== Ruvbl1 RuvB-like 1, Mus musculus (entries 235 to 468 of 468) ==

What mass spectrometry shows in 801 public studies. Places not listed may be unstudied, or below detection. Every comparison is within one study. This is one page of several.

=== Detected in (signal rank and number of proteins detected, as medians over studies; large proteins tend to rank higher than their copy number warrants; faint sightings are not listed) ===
• small intestine — rank 1300 of 6000 (2 studies)
• metaphase II oocytes — rank 680 of 1600 (1 study)
• naive CD4+ T cells — rank 1000 of 3500 (4 studies, 240 to 1900)
• hypothalamus — rank 1300 of 6000 (7 studies, 500 to 1800)
• back skin — rank 1000 of 3600 (1 study)
• colon (Mus musculus with Citrobacter rodentium) — rank 1200 of 4700 (1 study)
• C2C12 myotubes — rank 1100 of 3700 (4 studies, 610 to 1700)
• lung endothelial cells — rank 520 of 900 (1 study)
• cultured hippocampal neurons — rank 1200 of 4400 (1 study)
• cortical GFP-negative cells — rank 1100 of 3900 (2 studies, 780 to 1400)
• muscle — rank 1100 of 3500 (2 studies, 840 to 1300)
• kidney abscess (Mus musculus with Staphylococcus aureus) — rank 810 of 2100 (1 study)
• prefrontal cortex — rank 1300 of 5600 (4 studies, 1100 to 1500)
• aortic arch — rank 790 of 1900 (2 studies, 730 to 840)
• trachea — rank 640 of 1300 (1 study)
• C2C12 myoblasts — rank 750 of 1700 (1 study)
• Paneth cells (Mus musculus with Salmonella enterica) — rank 1200 of 4600 (1 study)
• Paneth cells — rank 1200 of 4600 (1 study)
• cerebellum — rank 1200 of 4500 (10 studies, middle half 1200 to 1300)
• adipose tissue — rank 1500 of 6500 (1 study)
• peripheral nerve — rank 1000 of 2900 (1 study)
• cortex — rank 1400 of 5400 (2 studies, 1300 to 1400)
• bone marrow stromal cells — rank 520 of 800 (1 study)
• lens fiber cells — rank 890 of 2300 (1 study)
• hepatocytes — rank 1300 of 5300 (4 studies, 1200 to 2500)
• olfactory bulb — rank 1100 of 3600 (3 studies, 750 to 1300)
• stomach — rank 1600 of 7700 (3 studies, 1300 to 2000)
• right atrium — rank 1400 of 5500 (2 studies, 1200 to 1600)
• gastric epithelial cells — rank 1200 of 4400 (1 study)
• mixed forebrain culture — rank 1100 of 3300 (1 study)
• visceral adipose tissue — rank 1500 of 6300 (2 studies, 920 to 2100)
• bone marrow-derived dendritic cells — rank 1000 of 2900 (2 studies, 740 to 1300)
• colon crypt stem cells — rank 760 of 1600 (1 study)
• submandibular gland — rank 1200 of 3900 (1 study)
• monocytic MDSCs — rank 840 of 1900 (1 study)
• epididymal white adipose tissue — rank 1400 of 5500 (4 studies, 1200 to 1900)
• cortico-hippocampal neurons — rank 1200 of 3800 (1 study)
• pulmonary artery smooth muscle cells — rank 920 of 2200 (1 study)
• frontal cortex — rank 1400 of 5400 (2 studies, 1400 to 1500)
• forepaw — rank 1200 of 3500 (1 study)
• granulosa cells — rank 1100 of 3200 (1 study)
• dentate gyrus — rank 1200 of 3800 (2 studies, 1200 to 1300)
• cecum — rank 1300 of 4200 (1 study)
• left atrium — rank 1500 of 5300 (2 studies, 1300 to 1600)
• Purkinje cells — rank 1000 of 2600 (1 study)
• colon — rank 1200 of 3300 (12 studies, middle half 980 to 1300)
• striatum — rank 1500 of 5400 (8 studies, middle half 1400 to 1800)
• thalamus — rank 1900 of 8800 (1 study)
• midbrain — rank 1500 of 5100 (1 study)
• tendon — rank 1100 of 3000 (2 studies, 970 to 1300)
• aorta — rank 1300 of 4000 (4 studies, 1200 to 1400)
• brain — rank 1400 of 4400 (45 studies, middle half 1000 to 1600)
• subcutaneous adipose tissue — rank 1600 of 6200 (2 studies, 1200 to 2100)
• colon absorptive progenitor cells — rank 850 of 1600 (1 study)
• kidney — rank 1500 of 5200 (23 studies, middle half 1400 to 2100)
• Renca cells — rank 640 of 920 (1 study)
• suprachiasmatic nucleus — rank 820 of 1500 (1 study)
• cardiomyocytes — rank 1600 of 5800 (2 studies, 1500 to 1700)
• hippocampus — rank 1400 of 4400 (38 studies, middle half 1200 to 1600)
• TtT/GF cells — rank 950 of 2000 (1 study)
• subcutaneous white adipose tissue — rank 1700 of 6100 (3 studies, 1300 to 2200)
• liver — rank 1500 of 5000 (80 studies, middle half 1300 to 1800)
• renal proximal tubule cells — rank 990 of 2000 (1 study)
• brainstem — rank 1600 of 5000 (2 studies, 1000 to 2100)
• intestine — rank 1900 of 7600 (3 studies, 1200 to 2900)
• cerebral microvessels — rank 1100 of 2300 (1 study)
• superior mesenteric artery — rank 1100 of 2400 (1 study)
• cerebral cortex — rank 1500 of 4500 (15 studies, middle half 1400 to 1600)
• prostate — rank 1300 of 3100 (2 studies, 1200 to 1400)
• corpus callosum — rank 1700 of 5100 (2 studies, 1600 to 1700)
• kidney (Mus musculus with Mouse kidney parvovirus) — rank 1100 of 2100 (1 study)
• colon enterocytes — rank 910 of 1500 (1 study)
• nucleus accumbens — rank 1000 of 1900 (3 studies, 930 to 1500)
• heart left ventricle — rank 1500 of 4200 (5 studies, 1100 to 2100)
• bone marrow-derived dendritic cells (Mus musculus with Murine coronavirus) — rank 1200 of 2600 (1 study)
• blood plasma — rank 1200 of 2400 (1 study)
• tibialis anterior muscle — rank 1300 of 3000 (1 study)
• brown adipose tissue — rank 1700 of 4600 (9 studies, middle half 1300 to 2000)
• circle of Willis — rank 1600 of 4000 (1 study)
• aortic root — rank 1300 of 2400 (1 study)
• soleus muscle — rank 1800 of 4900 (4 studies, 1200 to 2400)
• gonadal white adipocytes — rank 2200 of 7600 (1 study)
• pancreas — rank 2200 of 7400 (2 studies, 2200 to 2300)
• ventral tegmental area — rank 1500 of 3200 (1 study)
• primary hepatocytes — rank 1800 of 4900 (2 studies, 1700 to 2000)
• abscess interface (Mus musculus with Staphylococcus aureus) — rank 1200 of 2200 (1 study)
• right ventricle — rank 1900 of 4900 (3 studies, 1700 to 2300)
• kidney cortex — rank 1200 of 1800 (1 study)
• skeletal muscle — rank 1700 of 3700 (10 studies, middle half 1400 to 2100)
• quadriceps muscle — rank 1800 of 4200 (2 studies, 1300 to 2200)
• left ventricle — rank 1900 of 4800 (5 studies, 970 to 2400)
• hippocampal slice culture — rank 1200 of 1800 (1 study)
• spinal cord — rank 1700 of 3300 (5 studies, 1000 to 2700)
• saliva — rank 1500 of 2700 (1 study)
• heart — rank 2000 of 4400 (25 studies, middle half 1500 to 2300)
• sperm — rank 2000 of 4600 (2 studies, 1500 to 2500)
• gastrocnemius muscle — rank 1900 of 3800 (4 studies, 1700 to 2000)
• medial prefrontal cortex — rank 1600 of 2400 (1 study)
• muscle-tendon junction — rank 2000 of 3400 (1 study)
• kidney tubules — rank 2700 of 6100 (2 studies, 2400 to 3000)
• heart infarct border zone — rank 2000 of 2900 (1 study)

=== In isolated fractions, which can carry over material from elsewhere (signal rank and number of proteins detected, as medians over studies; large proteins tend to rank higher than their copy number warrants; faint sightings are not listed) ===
• C2C12 cells, nucleus — rank 85 of 5800 (1 study)
• pluripotent stem cells, chromatin — rank 150 of 5600 (1 study)
• embryonic stem cells, nuclear extract — rank 120 of 3200 (2 studies, 98 to 140)
• embryonic stem cells, mitotic chromosomes — rank 120 of 3100 (1 study)
• brain, pericentric heterochromatin — rank 120 of 2800 (1 study)
• embryonic fibroblasts, chromatin gradient fraction 2 — rank 110 of 1900 (1 study)
• liver, pericentric heterochromatin — rank 120 of 2100 (1 study)
• early differentiated embryonic stem cells, chromatin — rank 170 of 4200 (1 study)
• epiblast stem cells, chromatin — rank 180 of 4000 (1 study)
• liver, nucleus — rank 160 of 2800 (1 study)
• Engelbreth-Holm-Swarm sarcoma, extracellular matrix — rank 130 of 1600 (1 study)
• embryonic stem cells, chromatin — rank 200 of 3400 (6 studies, 110 to 480)
• forebrain excitatory neurons, nucleus — rank 180 of 2100 (1 study)
• embryonic stem cells, nucleus — rank 250 of 4200 (3 studies, 85 to 300)
• stem cells, chromatin — rank 260 of 4300 (1 study)
• MH-S cells, extracellular vesicles — rank 270 of 4300 (1 study)
• pachytene/diplotene/diakinesis spermatocytes, chromatin — rank 200 of 2000 (1 study)
• bone marrow, cytoplasm — rank 380 of 7300 (1 study)
• embryonic stem cells, cytosol — rank 270 of 3300 (1 study)
• brain, nucleus — rank 270 of 3100 (1 study)
• small intestinal epithelial cells, cytosol — rank 350 of 4900 (1 study)
• neocortex, 80S ribosomes — rank 240 of 2200 (1 study)
• lung, extracellular vesicles — rank 310 of 3600 (1 study)
• embryonic fibroblasts, chromatin gradient fraction 3 — rank 180 of 990 (1 study)
• embryonic stem cells, ribosome pellet — rank 150 of 730 (1 study)
• embryonic stem cells, ribosome-associated proteins — rank 160 of 730 (1 study)
• testis, 80S ribosomes — rank 230 of 1400 (1 study)
• SCLC cells, extracellular vesicles — rank 300 of 2300 (1 study)
• mesothelial cells, cytosol — rank 420 of 4200 (1 study)
• retina outer nuclear layer, outer nuclear layer — rank 380 of 3200 (1 study)
• bone marrow, membranes — rank 660 of 8500 (1 study)
• embryonic fibroblasts, chromatin gradient fraction 4 — rank 310 of 1900 (1 study)
• E0771 LM2 cells, plasma membrane — rank 430 of 3300 (1 study)
• small intestinal epithelial cells, membranes — rank 610 of 6400 (1 study)
• C2C12 cells, cytoplasm — rank 670 of 6900 (1 study)
• T-cell blasts, exosomes — rank 480 of 3500 (1 study)
• J774 macrophages, light membranes — rank 460 of 3100 (1 study)
• pancreas, soluble fraction — rank 530 of 4000 (1 study)
• primary myoblasts, cytoplasm — rank 520 of 3800 (1 study)
• embryonic stem cells, acid-extracted histones — rank 290 of 1200 (1 study)
• bone marrow neutrophils, neutrophil extracellular traps — rank 580 of 4600 (1 study)
• mesothelial cells, membranes — rank 670 of 6000 (1 study)
• brain microvessels, microvascular fragments — rank 830 of 9100 (1 study)
• bone marrow neutrophils, neutrophil extracellular traps (Mus musculus with SFTS virus) — rank 610 of 4200 (1 study)
• retina photoreceptor segments, photoreceptor segments — rank 520 of 3000 (1 study)
• hepatic stellate cells, cytosol — rank 540 of 3100 (1 study)
• 4T1 cells, extracellular vesicles — rank 330 of 1100 (1 study)
• macrophages, ribosomes — rank 380 of 1400 (1 study)
• iKras PDAC cells, OOPS organic phase — rank 530 of 2600 (1 study)
• neocortex, polysomes — rank 490 of 2000 (1 study)
• hepatic stellate cells, membranes — rank 720 of 3900 (1 study)
• dermal microvascular endothelial cells, extracellular vesicles — rank 670 of 3300 (1 study)
• cortical neuron soma, soma — rank 890 of 5800 (1 study)
• brown adipose tissue, mitochondria — rank 770 of 4300 (1 study)
• astrocytes, culture medium — rank 700 of 3400 (1 study)
• cortical neurons, membranes — rank 560 of 2100 (1 study)
• brain endothelial cells, extracellular vesicles — rank 880 of 4900 (1 study)
• embryonic fibroblasts, membranes — rank 770 of 3700 (1 study)
• frontal cortex, synaptosomes — rank 730 of 3000 (1 study)
• 8661 pancreatic cancer cells, culture medium — rank 710 of 2600 (1 study)
• spinal cord, insoluble fraction — rank 850 of 3800 (1 study)
• cortical neuron neurites, neurites — rank 930 of 4500 (1 study)
• pancreatic cancer cells, culture medium — rank 730 of 2800 (1 study)
• iKras PDAC cells, RNA-bound proteins (OOPS interface) — rank 720 of 2600 (1 study)
• GT1-7 cells, light organelle pellet — rank 840 of 3500 (1 study)
• 9091 pancreatic cancer cells, culture medium — rank 750 of 2700 (1 study)
• lung, nuclear extract — rank 1300 of 7400 (1 study)
• cancer-associated fibroblasts, culture medium — rank 890 of 3400 (1 study)
• cerebral cortex, synaptoneurosomes — rank 1400 of 8600 (1 study)
• heart left ventricle, soluble fraction — rank 990 of 3800 (1 study)
• GT1-7 cells, mitochondria — rank 940 of 3400 (1 study)
• retina, membranes — rank 1100 of 4200 (1 study)
• hippocampus, cytosol — rank 1600 of 7800 (1 study)
• liver, nuclear extract — rank 1500 of 6500 (1 study)
• heart, membranes — rank 1300 of 4900 (1 study)
• liver, cytoplasm — rank 1800 of 6600 (1 study)
• cerebral cortex, cytosol — rank 2000 of 8200 (1 study)
• gonadal white adipocytes, culture medium — rank 2100 of 6900 (1 study)

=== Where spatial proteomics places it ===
• nucleus — liver, RAW264.7 cells

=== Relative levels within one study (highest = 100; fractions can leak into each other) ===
• blastocyst 100, morula 56, 8-cell embryo 36, 4-cell embryo 35, down to germinal vesicle oocytes 27
• thymus 100, spleen 89, lung 44, kidney 8
• bone marrow 100, spleen 82, large intestine 59, gonadal adipose tissue 53, down to heart 31
• paw skin 100, dorsal root ganglion 69, sciatic nerve 63, dorsal spinal cord 38
• fractions of neural stem cells: nucleus 100, cytosol 55, whole 34
• fractions of 4T1 cells: 2800 g pellet 100, large extracellular vesicles 69, small extracellular vesicles 65, blebbisomes 36, down to motile vesicles 3

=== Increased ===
• splenic CD23+ B cells from mice, purified and stimulated in vitro | TLR9 ligand added vs none, in wild-type B cells stimulated with anti-IgM and anti-CD40 | 1.4× (n=4)
• splenic CD23+ B cells from mice, purified and stimulated in vitro | TLR9 ligand added vs none, in Rock1 knockout B cells stimulated with anti-IgM and anti-CD40 | 1.3× (n=4)
• blastocysts from C57BL/6J female x PWK/PhJ male mice, cultured in vitro from 8-cell embryos vs full-grown oocytes of C57BL/6J female mice | blastocyst vs full-grown oocyte | 1.7× (n=2)
• C2C12 mouse myotubes | sorafenib vs DMSO | 1.6× (n=3)
• decellularized extracellular matrix of colon from mice | DSS colitis day 80 vs healthy | 2× (n=5)
• mouse embryonic fibroblasts and early iPSC colonies during reprogramming with Yamanaka factors | day 3 vs day 0 of reprogramming, wild-type | 1.6× (n=3)
• mouse E14Tg2a embryonic stem cells | serum/LIF steady state vs 2iL ground state | 1.5× (n=3)
• mouse E14Tg2a embryonic stem cells | epiblast-like stem cells (72 h) vs 2iL ground state | 1.6× (n=3)
• epididymal visceral white adipose tissue of mice | 8 weeks high-fat diet vs 8 weeks regular chow | 2.3× (n=5)
• epididymal visceral white adipose tissue of mice | 4 weeks high-fat diet then 4 weeks chow vs 8 weeks regular chow | 2× (n=5)
• hearts of 26-day-old Bud23 fl/fl mice | Bud23 knockout (Mck-Cre) vs Cre-negative littermate control | 2.1× (n=3)
• kidney of adult mice | unilateral ureteral obstruction vs sham operation | 2.6× (n=5)
• cytoplasmic fraction of livers from 3-month-old C57BL/6 mice | hepatocyte-specific Atg7 knockout vs control | 1.8×
• cytoplasmic fraction of livers from 3-month-old C57BL/6 mice | hepatocyte Atg7 knockout with p62 S351A vs control | 1.6×
• naive CD4+ T cells purified from spleens of mice | 24 h activation with anti-CD3/CD28 vs resting, young mice | 1.6× (n=3)
• primary hepatocytes isolated from liver of adult male C57BL/6NTac mice and 2D-cultured vs liver of adult male C57BL/6NTac mice | 24 h 2D culture of primary hepatocytes vs whole liver | 2.6× (n=8)
• right ventricle of mice | Pkp2 conditional knockout vs control | 2× (n=5)

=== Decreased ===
• membrane fraction of bone marrow cells from INR leukemic mice co-cultured with bone marrow endothelial cells | Compound 27 Elovl1 inhibitor (7 days) vs vehicle | 2.3× (n=3)
• brain of C57BL/6J mice | 4 weeks vs 1 week of age | 1.6× (n=9)
• EpCAM+ colonic epithelial cells sorted from distal colon of C57BL/6 mice | C. rodentium-attached vs non-attached cells, wild-type infection at 6 dpi | 1.4× (n=3)
• neutrophils differentiated from mouse Hoxb8 cells for 4 days vs mouse Hoxb8 cell-derived progenitors, before differentiation | day 4 neutrophils vs day 0 progenitors, control cells | 1.9× (n=3)
• inguinal white adipose tissue of adult male C57BL/6J mice | high-fat diet-induced obesity vs chow-fed control | 1.6× (n=5)
• mini-gut organoids grown from mouse Lgr5+ intestinal stem cells in Matrigel | differentiated enterocyte-like state (Wnt inhibition with IWP-2) vs crypt-like state (Wnt stimulation with CHIR99021) | 1.6× (n=3)
• mini-gut organoids grown in Matrigel from mouse Lgr5+ intestinal stem cells | differentiated (Wnt inhibition, IWP-2) vs crypt-like (Wnt stimulation, CHIR99021) | 1.6× (n=3)
• kidney of C57BL/6J mice | 4 weeks vs 1 week of age | 1.7× (n=10)
• cultured primary mouse mast cells | IL-4 vs untreated | 1.6× (n=4)
• cultured primary mouse mast cells | IgE and IL-4 vs untreated | 1.6× (n=4)
• oocytes isolated from mouse ovaries | postnatal day 5 vs day 2 | 1.6× (n=6)
• primary myoblasts isolated from mouse gastrocnemius muscle and expanded in culture | ERK inhibitor (24 h) vs DMSO | 1.8× (n=3)
• testis of six-week-old male C57 mice | NHWD870 (4 mg/kg, 3 weeks) vs untreated | 1.4× (n=3)

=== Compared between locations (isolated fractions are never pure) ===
• extracellular vesicles from mouse 4T1 breast cancer cells | MoVes vs small EVs | 19× lower (n=3)
• extracellular vesicles from mouse 4T1 breast cancer cells | MoVes vs large EVs | 26× lower (n=3)
• Mus musculus | brain capillary fraction vs whole brain lysate | 2.3× higher (n=4)
• Mus musculus | isolated brain endothelial cells vs full brain tissue | 2.6× higher (n=4)
• Mus musculus | GFP-positive interneurons vs GFP-negative cells, both sham | 1.7× higher (n=6)
• Mus musculus | dorsal spinal cord vs dorsal root ganglia | 1.8× lower (n=6)
• Mus musculus nuclear extract | kidney vs liver, ZT4 | 1.9× lower (n=3)
• heart tissue of mice | left atrium vs left ventricle | 1.5× higher (n=3)
• Mus musculus | lung vs kidney | 4.2× higher (n=3)
• Mus musculus membranes | lung vs liver | 4.7× higher (n=3)
• mouse neural stem cells | nucleus vs whole cell input | 2.9× higher (n=4)
• mouse neural stem cells | nucleus vs cytosol | 1.8× higher (n=4)
• Mus musculus | sorted mast cells vs total peritoneal exudate cells | 1.6× higher (n=6)
• Mus musculus T-cell blasts | TIS vs parental cell lysate | 4.3× lower (n=3)
• Mus musculus T-cell blasts | exosomes vs parental cell lysate | 5.9× lower (n=3)
• Mus musculus T-cell blasts | TIS vs parental cell lysate | 4.1× lower (n=3)
• soleus muscle of mice, dissected into parts | tendon vs central muscle | 3× higher (n=4)
• soleus muscle of mice, dissected into parts | tendon vs muscle-tendon junction | 2.6× higher (n=4)